Title: Rattus norvegicus Gria3 Glutamate receptor 3

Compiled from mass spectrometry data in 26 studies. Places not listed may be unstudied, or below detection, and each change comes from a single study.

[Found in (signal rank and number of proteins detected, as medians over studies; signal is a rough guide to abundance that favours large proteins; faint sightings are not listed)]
- medial prefrontal cortex [no. 740 of 4500 (1 study)]
- cerebellum molecular layer [no. 1100 of 5100 (1 study)]
- neocortex [no. 910 of 3300 (1 study)]
- hippocampus [no. 1300 of 4600 (8 studies, middle half 860 to 1600)]
- nucleus accumbens [no. 1700 of 5900 (2 studies, 830 to 2600)]
- cerebral cortex [no. 1400 of 3900 (1 study)]
- lateral septum [no. 1500 of 3800 (1 study)]
- frontal cortex [no. 1900 of 5800 (2 studies, 630 to 3100)]
- cerebellar white matter [no. 2000 of 4900 (1 study)]
- medial amygdala [no. 2000 of 4500 (1 study)]
- spinal cord [no. 2100 of 4900 (3 studies, 2100 to 2600)]
- brain [no. 1800 of 3400 (4 studies, 1300 to 2200)]
- cardiomyocytes [no. 3600 of 5500 (1 study)]

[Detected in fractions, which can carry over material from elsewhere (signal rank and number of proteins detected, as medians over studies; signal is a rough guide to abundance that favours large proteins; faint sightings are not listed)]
- cortical neurons, cell surface [no. 88 of 830 (1 study)]
- frontal cortex, synaptosomes [no. 450 of 6700 (1 study)]
- prefrontal cortex, synaptosomes [no. 330 of 1800 (1 study)]
- hippocampus, synaptoneurosomes [no. 750 of 3800 (1 study)]

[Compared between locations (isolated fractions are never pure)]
- Rattus norvegicus; liver vs brain: quantified only in brain (n=8, technical repeats)